Title: Rhizobium favelukesii Adenylate kinase (adk)

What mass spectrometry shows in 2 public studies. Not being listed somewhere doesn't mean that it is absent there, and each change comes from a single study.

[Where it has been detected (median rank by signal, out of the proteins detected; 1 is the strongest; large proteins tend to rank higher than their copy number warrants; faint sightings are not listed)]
• cultured cells — rank 170 of 3300 (1 study)

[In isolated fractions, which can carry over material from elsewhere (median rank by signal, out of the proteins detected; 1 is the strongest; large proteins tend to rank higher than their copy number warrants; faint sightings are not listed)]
• cultured cells, cytosol — rank 180 of 1800 (1 study)
• cultured cells, membranes — rank 330 of 2800 (1 study)